# SAUSA300_1932 – Conserved hypothetical phage protein, Staphylococcus aureus

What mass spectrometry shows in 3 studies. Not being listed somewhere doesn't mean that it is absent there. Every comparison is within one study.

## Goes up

  6 µM L15 (5 h) vs DMSO, in Staphylococcus aureus USA300 Lac (JE2) cells: 8.9x (n=4)

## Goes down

  6 h vs 3 h of growth, in secreted proteins from Staphylococcus aureus USA300 LAC cultures grown in TSB: 5.6x (n=4)
  16 h vs 3 h of growth, in secreted proteins from Staphylococcus aureus USA300 LAC cultures grown in TSB: 35x (n=4)
  growth on bovine serum vs growth on BHI, in Staphylococcus aureus JE2 (MRSA) cultures grown on agar: 16x (n=5)
  growth in milk vs growth on BHI, in Staphylococcus aureus JE2 (MRSA) cultures grown on agar: 10x (n=5)